**Homo sapiens STX4 – Syntaxin-4 (entries 1 to 277 of 831)**

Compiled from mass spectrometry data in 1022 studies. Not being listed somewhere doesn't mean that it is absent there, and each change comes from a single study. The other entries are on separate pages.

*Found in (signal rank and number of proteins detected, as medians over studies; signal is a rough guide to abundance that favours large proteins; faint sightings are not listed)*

* placenta barrier model; rank 70 of 7000 (1 study)
* MUTZ-3 cells; rank 270 of 4200 (1 study)
* PEO1 cells; rank 530 of 6300 (1 study)
* anterior lens capsule; rank 520 of 5500 (1 study)
* AGS cells; rank 540 of 5300 (3 studies, 520 to 2500)
* OV231 cells; rank 650 of 7200 (1 study)
* A549-ACE2 cells (Homo sapiens with Severe acute respiratory syndrome-related coronavirus); rank 650 of 5700 (1 study)
* DKFZ-BT66 cells; rank 730 of 5700 (1 study)
* blood; rank 630 of 3400 (1 study)
* muscle-tendon tissue; rank 610 of 3000 (1 study)
* NCI-H292 cells; rank 900 of 6000 (1 study)
* DKFZ-BT40 cells; rank 910 of 5600 (1 study)
* subcutaneous adipose tissue; rank 890 of 4800 (2 studies, 340 to 1400)
* Burkitt lymphoma tumor; rank 1000 of 4900 (1 study)
* pericytes (Homo sapiens with Human immunodeficiency virus 1 with Severe acute respiratory syndrome coronavirus 2); rank 1200 of 6500 (1 study)
* pericytes (Homo sapiens with Severe acute respiratory syndrome coronavirus 2); rank 1200 of 6500 (1 study)
* induced hepatocytes; rank 1200 of 5900 (1 study)
* pancreatic stellate cells; rank 1100 of 4200 (1 study)
* amnion; rank 760 of 2100 (1 study)
* lung microvascular endothelial cells; rank 1100 of 4600 (1 study)
* OV81.2 cells; rank 1400 of 7200 (1 study)
* occipital artery; rank 1100 of 4200 (1 study)
* monocytes (Homo sapiens with Zika virus); rank 900 of 2800 (1 study)
* blood platelets; rank 970 of 3200 (3 studies, 730 to 1400)
* glomeruli; rank 1000 of 3400 (2 studies, 430 to 1600)
* A375R cells; rank 1300 of 5600 (1 study)
* platelets; rank 1000 of 3500 (5 studies, 800 to 1500)
* N/TERT-1 keratinocytes; rank 1500 of 6900 (1 study)
* epidermis; rank 920 of 2600 (1 study)
* red blood cells; rank 470 of 690 (2 studies, 370 to 570)
* adipose tissue mast cells; rank 980 of 3000 (1 study)
* iPSC-derived myoblasts; rank 1400 of 5700 (1 study)
* astrocytes (Homo sapiens with Human immunodeficiency virus 1 with Severe acute respiratory syndrome coronavirus 2); rank 1400 of 5600 (1 study)
* kidney tubules; rank 1300 of 5000 (1 study)
* microglia; rank 1600 of 7200 (1 study)
* proximal tubular epithelial cells; rank 1500 of 6400 (1 study)
* pancreatic cancer cells; rank 1500 of 6300 (3 studies, 310 to 2500)
* germinal vesicle oocytes; rank 1400 of 6000 (1 study)
* ABC-1 cells; rank 1100 of 3300 (1 study)
* stem cell-derived islets; rank 1300 of 4700 (1 study)
* hESC-derived organoids; rank 1600 of 7200 (1 study)
* HFE145 cells; rank 920 of 2400 (1 study)
* meibomian gland carcinoma cells; rank 1200 of 3800 (1 study)
* CD8+ CAR-T cells; rank 1500 of 6400 (1 study)
* temporal artery; rank 1200 of 4200 (1 study)
* IMR-90 cells; rank 1600 of 7500 (1 study)
* monocyte-derived macrophages; rank 1400 of 5000 (8 studies, middle half 1200 to 1500)
* foreskin fibroblasts; rank 1400 of 5100 (2 studies, 1200 to 1500)
* brainstem; rank 1200 of 4000 (1 study)
* MKN45 cells; rank 960 of 2400 (1 study)
* dermal fibroblasts; rank 1500 of 5700 (8 studies, middle half 1200 to 1900)
* adrenal gland; rank 1600 of 6300 (3 studies, 790 to 1900)
* astrocytes (Homo sapiens with Severe acute respiratory syndrome coronavirus 2); rank 1500 of 5600 (1 study)
* infected red blood cells (Plasmodium falciparum with Homo sapiens); rank 880 of 1900 (1 study)
* CaOV3 cells; rank 1400 of 5000 (1 study)
* skin mast cells; rank 1100 of 2900 (1 study)
* bone marrow mesenchymal stem cells; rank 1500 of 5500 (2 studies, 520 to 2500)
* internal thoracic artery endothelial cells; rank 1100 of 3000 (1 study)
* MD55A3 cells; rank 1800 of 7700 (1 study)
* bile duct; rank 1400 of 4600 (1 study)
* glioblastoma stem cells; rank 1000 of 2500 (1 study)
* mature monocyte-derived dendritic cells (Homo sapiens with human herpesvirus 2); rank 1300 of 3800 (1 study)
* RPMI-8226 cells; rank 1700 of 6200 (2 studies, 1500 to 1800)
* cultured adipocytes; rank 1600 of 6000 (1 study)
* KM12L4a cells; rank 1600 of 5600 (1 study)
* astrocytes; rank 1600 of 5600 (1 study)
* synovial fibroblasts; rank 1400 of 4100 (2 studies, 480 to 2300)
* pericytes; rank 1700 of 6500 (1 study)
* SKOV3-IP1 cells; rank 1700 of 6300 (1 study)
* patient-derived tumoroids; rank 1800 of 6600 (1 study)
* endothelial colony forming cells; rank 2000 of 8300 (1 study)
* THP-1 macrophages; rank 1500 of 4800 (6 studies, 1000 to 2000)
* patient-derived glioblastoma cells; rank 1400 of 4100 (1 study)
* NCI-H23 cells; rank 1800 of 6100 (2 studies, 1200 to 2300)
* KYSE-270 cells; rank 2100 of 8300 (1 study)
* 2-cell embryo; rank 1800 of 6100 (1 study)
* BeWo b30 cells; rank 1400 of 4000 (1 study)
* monocyte-derived mature dendritic cells (Homo sapiens with Human alphaherpesvirus 1); rank 1400 of 3900 (1 study)
* iPSC-derived cardioids; rank 1500 of 4600 (1 study)
* JHOC-5 cells; rank 1900 of 6900 (2 studies, 1800 to 2000)
* monocyte-derived mature dendritic cells (Homo sapiens with Human alphaherpesvirus 2); rank 1400 of 3900 (1 study)
* mature monocyte-derived dendritic cells (Homo sapiens with human herpesvirus 1); rank 1400 of 3800 (1 study)
* colon; rank 1500 of 4400 (5 studies, 900 to 2700)
* SCC-25 cells; rank 1300 of 3300 (1 study)
* monocyte-derived mature dendritic cells; rank 1400 of 3900 (1 study)
* olfactory mucosa; rank 1300 of 3300 (1 study)
* SW620 cells; rank 1900 of 6800 (3 studies, 1900 to 3000)
* thoracic aorta; rank 1900 of 6800 (1 study)
* H1975 cells; rank 1300 of 3000 (1 study)
* CD4+ T cells; rank 2000 of 7700 (2 studies, 1500 to 2600)
* LX-2 cells; rank 2000 of 7300 (2 studies, 1400 to 2500)
* hTERT-BJ-5ta fibroblasts; rank 1100 of 2300 (1 study)
* synovial membrane; rank 2000 of 7000 (1 study)
* melanoma; rank 2000 of 7300 (3 studies, 1700 to 2600)
* U-87 MG cells; rank 1700 of 5200 (4 studies, 1300 to 2100)
* HFF-1 cells (Homo sapiens with Human betaherpesvirus 5); rank 1700 of 5100 (1 study)
* melanoma tumor; rank 1200 of 2700 (1 study)
* K029A cells; rank 1900 of 6300 (1 study)
* A431 cells; rank 2100 of 7900 (3 studies, 1600 to 3800)
* HCT-15 cells; rank 1800 of 5900 (2 studies, 1400 to 2300)
* olfactory bulb; rank 1400 of 3300 (1 study)
* colon goblet cells; rank 2000 of 6800 (1 study)
* mature monocyte-derived dendritic cells; rank 1500 of 3800 (1 study)
* MDA-MB-435 cells; rank 1100 of 2000 (1 study)
* UT-7 cells; rank 1900 of 5900 (1 study)
* temporal cortex; rank 1700 of 4800 (2 studies, 1400 to 2000)
* epidermal keratinocytes; rank 1400 of 3400 (2 studies, 460 to 2400)
* right atrial appendage; rank 1500 of 3900 (1 study)
* esophagus; rank 1700 of 4600 (4 studies, 900 to 2400)
* bone marrow mesenchymal stromal cells; rank 1700 of 4800 (2 studies, 1200 to 2200)
* skeletal muscle; rank 1300 of 3000 (9 studies, middle half 1300 to 2300)
* left ventricle myocardium; rank 1300 of 2700 (1 study)
* HT-1080 cells; rank 2000 of 6600 (4 studies, 1700 to 2800)
* HFFF2 cells; rank 2000 of 6700 (1 study)
* OVCAR-3 cells; rank 2300 of 8700 (2 studies, 1500 to 3100)
* osteoblasts; rank 2100 of 7100 (1 study)
* MRC-5 cells; rank 1900 of 5900 (1 study)
* cardiac organoids; rank 2000 of 6600 (1 study)
* gastric cancer cell lines; rank 2200 of 7500 (1 study)
* endothelial cells; rank 1700 of 4300 (1 study)
* H1299 cells; rank 2200 of 7500 (2 studies, 1100 to 3200)
* MRC-5 cells (Homo sapiens with Simian adenovirus Y25 with Severe acute respiratory syndrome coronavirus 2); rank 1900 of 5900 (1 study)
* peripheral blood mononuclear cells; rank 2000 of 6100 (4 studies, 1700 to 2500)
* Mono-Mac-6 cells; rank 2000 of 6000 (1 study)
* exocrine pancreas parenchyma; rank 1900 of 5900 (1 study)
* JJN-3 cells; rank 2300 of 8400 (1 study)
* THP-1 cells (Homo sapiens with Mycobacterium marinum); rank 1400 of 3100 (1 study)
* gingival fibroblasts (Homo sapiens with Human alphaherpesvirus 1); rank 1800 of 5200 (1 study)
* oral squamous cell carcinoma; rank 1700 of 4600 (1 study)
* pancreatic stroma; rank 1900 of 5300 (1 study)
* cultured cancer cells; rank 2300 of 8300 (1 study)
* VL-17A cells; rank 2000 of 6100 (1 study)
* CA1 region of hippocampus; rank 1900 of 5300 (1 study)
* lentoid bodies; rank 2400 of 8700 (1 study)
* EBC-1 cells; rank 1800 of 5000 (2 studies, 1100 to 2600)
* colon submucosa/wall; rank 1400 of 3000 (1 study)
* CD4+ CAR-T cells; rank 1900 of 5100 (1 study)
* HK-2 cells; rank 1800 of 4600 (2 studies, 1700 to 1800)
* transplanted colon organoids; rank 1800 of 4700 (1 study)
* bronchial epithelial cells (Homo sapiens with Severe acute respiratory syndrome coronavirus 2); rank 1900 of 5400 (1 study)
* ME-1 cells; rank 2000 of 5800 (1 study)
* SK-MEL-2 cells; rank 2100 of 6600 (1 study)
* 1321N1 cells; rank 2700 of 11000 (1 study)
* breast; rank 2000 of 5900 (3 studies, 1800 to 2600)
* brain; rank 1800 of 4700 (5 studies, 1100 to 2500)
* macrophages; rank 1600 of 3600 (2 studies, 1400 to 1800)
* SU.86.86 cells; rank 2400 of 7900 (1 study)
* pancreatic tumor epithelium; rank 1500 of 3200 (1 study)
* interventricular septum; rank 2000 of 5400 (1 study)
* SW480 cells; rank 2200 of 6900 (7 studies, 1200 to 4200)
* ML-2 cells; rank 2000 of 5800 (1 study)
* H4 neuroglioma cells; rank 1600 of 3500 (1 study)
* HFF-1 cells; rank 2000 of 5400 (3 studies, 1600 to 2100)
* HFFF2 cells (Homo sapiens with Human betaherpesvirus 5); rank 2200 of 6800 (1 study)
* MV4-11 cells; rank 2200 of 6700 (5 studies, 570 to 3600)
* liver sinusoidal endothelial cells; rank 2200 of 6800 (1 study)
* THP-1 cells (Homo sapiens with Semliki Forest virus); rank 1900 of 4900 (1 study)
* skin fibroblasts; rank 1700 of 4100 (8 studies, middle half 1500 to 2200)
* craniopharyngioma; rank 1600 of 3600 (1 study)
* articular chondrocytes; rank 2300 of 7200 (1 study)
* A-498 cells; rank 2000 of 5300 (2 studies, 1900 to 2100)
* giant cell tumor of bone cells; rank 2300 of 7000 (1 study)
* NCI-H838 cells; rank 1500 of 3100 (1 study)
* colon organoids; rank 2300 of 7500 (1 study)
* HEK293T cells (Homo sapiens with Severe acute respiratory syndrome coronavirus 2); rank 2000 of 5200 (1 study)
* KM12SM cells; rank 2200 of 6700 (1 study)
* granulosa cells; rank 1700 of 4000 (4 studies, 1300 to 2400)
* LS180 cells; rank 2800 of 11000 (1 study)
* HMy2.C1R cells; rank 2400 of 7700 (1 study)
* mesangial cells; rank 2300 of 6800 (1 study)
* pancreatic cancer cell lines; rank 1600 of 3500 (1 study)
* MCF10A cells; rank 2200 of 6800 (6 studies, 1200 to 2800)
* leukemic stem/progenitor cells; rank 2400 of 7800 (1 study)
* NUGC-4 cells; rank 1300 of 2300 (1 study)
* 3D bone model; rank 1600 of 3300 (1 study)
* placental villi; rank 1600 of 3200 (1 study)
* ileum; rank 1600 of 3500 (1 study)
* MelJuso cells; rank 1600 of 3400 (1 study)
* HFFF-TERT fibroblasts (Homo sapiens with Human betaherpesvirus 5); rank 2400 of 7800 (1 study)
* MCF7-TR cells; rank 1500 of 3100 (1 study)
* perirhinal cortex; rank 1900 of 4900 (1 study)
* hCMEC/D3 cells; rank 2100 of 5500 (2 studies, 1400 to 2700)
* 2102Ep cells; rank 1600 of 3200 (1 study)
* iPSC-derived microglia; rank 1900 of 4800 (4 studies, 1300 to 4000)
* H226 cells; rank 1600 of 3100 (1 study)
* myoblasts (Homo sapiens with Zika virus); rank 1600 of 3300 (1 study)
* H441 cells; rank 2400 of 7600 (3 studies, 650 to 3700)
* bronchial epithelial cells (Homo sapiens with Severe acute respiratory syndrome-related coronavirus); rank 2100 of 5400 (1 study)
* iPSC-derived macrophages; rank 1900 of 4500 (4 studies, 940 to 2400)
* MCF7 and T47D cells; rank 2400 of 7400 (1 study)
* circulating osteoprogenitor cells; rank 1500 of 2900 (1 study)
* ARPE-19 cells; rank 2300 of 6600 (2 studies, 2200 to 2400)
* cerebral cortex; rank 2100 of 5500 (5 studies, 1800 to 3100)
* enteroids; rank 2200 of 6300 (1 study)
* intestinal organoid monolayers (Homo sapiens with microbial community); rank 2200 of 6300 (1 study)
* SK-OV-3 cells; rank 1900 of 4400 (4 studies, 600 to 2600)
* myoblasts; rank 1600 of 3400 (1 study)
* MFM223 and MDA-MB-231 cells; rank 2400 of 6900 (1 study)
* blood outgrowth endothelial cells; rank 2600 of 8300 (1 study)
* OCI-AML2 cells; rank 2200 of 6100 (1 study)
* HCC1937 cells; rank 1800 of 4100 (1 study)
* A549 cells; rank 2300 of 6400 (25 studies, middle half 2100 to 2700)
* luminal progenitor cells; rank 2200 of 5800 (1 study)
* SW1463 cells; rank 2700 of 8600 (1 study)
* entorhinal cortex; rank 2000 of 4800 (1 study)
* head and neck squamous cell carcinoma tumor; rank 2800 of 9200 (1 study)
* MM6 cells; rank 2200 of 5900 (1 study)
* MIA PaCa-2 cells; rank 2300 of 6100 (8 studies, middle half 1800 to 3100)
* placental villi (Homo sapiens with Zika virus); rank 1600 of 3200 (1 study)
* coronary artery endothelial cells; rank 1800 of 3900 (2 studies, 1100 to 2600)
* HCCLM3 cells; rank 2200 of 5800 (1 study)
* tonsil; rank 2100 of 5000 (1 study)
* coronary artery smooth muscle cells; rank 1800 of 3600 (2 studies, 1500 to 2000)
* cardiac endothelial cells; rank 2700 of 8400 (1 study)
* liver endothelial cells; rank 2700 of 8400 (1 study)
* SQ20B cells; rank 1700 of 3200 (1 study)
* MCF-7 cells; rank 2100 of 5000 (27 studies, middle half 1700 to 2400)
* SET-2 cells; rank 2300 of 5900 (1 study)
* LS174T cells; rank 2300 of 6000 (1 study)
* heart left ventricle; rank 2400 of 6800 (2 studies, 2000 to 2800)
* intestinal epithelial cell monolayers; rank 2200 of 5500 (1 study)
* PLB-985 cells; rank 2300 of 5900 (1 study)
* U1 cells (Homo sapiens with Human immunodeficiency virus 1); rank 2400 of 6400 (1 study)
* type 2 skeletal muscle fibers; rank 1300 of 1900 (1 study)
* lung tumor; rank 2000 of 4700 (5 studies, 640 to 3400)
* HEK293 Flp-In cells; rank 2700 of 8400 (1 study)
* A549 cells (Homo sapiens with Influenza A virus); rank 2500 of 7100 (4 studies, 2000 to 2700)
* telencephalic organoids; rank 2300 of 5900 (1 study)
* bladder cancer cell lines; rank 2100 of 4900 (1 study)
* cardiac fibroblasts; rank 1700 of 3200 (2 studies)
* AML cells; rank 2300 of 6000 (3 studies, 2200 to 3200)
* A549 cells (Homo sapiens with Severe acute respiratory syndrome coronavirus 2); rank 2000 of 4500 (3 studies, 1800 to 2400)
* carotid atherosclerotic plaque; rank 2000 of 4400 (1 study)
* CD8+ T cell clones; rank 1600 of 2800 (1 study)
* A673 cells; rank 2400 of 6300 (1 study)
* pluripotent stem cell-derived neurons; rank 1900 of 4100 (1 study)
* hepatic stellate cells; rank 2400 of 6400 (1 study)
* NCI-H1975 cells; rank 2200 of 5500 (2 studies, 1500 to 2900)
* differentiated neurons; rank 1700 of 3200 (1 study)
* urinary bladder; rank 2000 of 4600 (1 study)
* dermal lymphatic endothelial cells; rank 2000 of 4600 (1 study)
* THP-1 cells; rank 2100 of 5000 (16 studies, middle half 1600 to 2500)
* fibroblasts (Homo sapiens with human cytomegalovirus); rank 2400 of 6600 (1 study)
* hepatocyte spheroids; rank 1700 of 3100 (2 studies, 1200 to 2200)
* RKO cells; rank 2500 of 7000 (5 studies, 1800 to 3800)
* KGN cells; rank 1900 of 4100 (3 studies)
* skeletal muscle fibers; rank 1500 of 2400 (2 studies)
* valve interstitial cells; rank 2600 of 7600 (1 study)
* keratinocytes; rank 2000 of 4200 (5 studies, 1200 to 2700)
* RPE1 cells; rank 2000 of 4600 (3 studies, 1400 to 2700)
* liver metastasis; rank 2500 of 7000 (1 study)
* KM12C cells; rank 2500 of 6800 (1 study)
* kidney tubulointerstitium; rank 2500 of 6800 (1 study)
* visceral adipose tissue; rank 1500 of 2500 (1 study)
* Calu-3 cells (Homo sapiens with Severe acute respiratory syndrome coronavirus 2); rank 2600 of 7400 (3 studies, 2500 to 3000)
* HEK293T cells; rank 2300 of 5600 (38 studies, middle half 1800 to 3100)
* ovarian tumor; rank 2600 of 7300 (3 studies, 2400 to 3000)
* TT cells; rank 2700 of 8100 (1 study)
* SK-N-BE(2) cells; rank 2600 of 7600 (1 study)
* T cells; rank 2000 of 4400 (5 studies, 860 to 3000)
* Huh7 cells (Homo sapiens with Severe acute respiratory syndrome coronavirus 2); rank 2700 of 7600 (1 study)
* LS1034 cells; rank 2700 of 7900 (1 study)
* right ventricle myocardium; rank 1600 of 2600 (1 study)
* HSMM-C3 cells; rank 2000 of 4100 (1 study)
* Ewing sarcoma cells; rank 2600 of 7300 (1 study)
* HMC3 cells; rank 2800 of 8100 (2 studies, 2000 to 3600)
* KURAMOCHI cells; rank 2200 of 5100 (1 study)
* cerebellum; rank 1900 of 3700 (4 studies, 1800 to 2200)
* meninges; rank 1700 of 3100 (1 study)
* KG-1 cells; rank 2400 of 6000 (1 study)
* lung endothelial cells; rank 2800 of 8500 (1 study)
* RPTEC/TERT1 cells; rank 2000 of 4000 (1 study)
* KG-1a cells; rank 2400 of 6000 (1 study)
* myotubes; rank 2200 of 4800 (1 study)
* liver spheroids; rank 2400 of 5900 (1 study)
* neutrophils; rank 1700 of 3100 (4 studies, 940 to 2000)
* bronchial epithelial cells; rank 2100 of 4600 (2 studies, 2000 to 2200)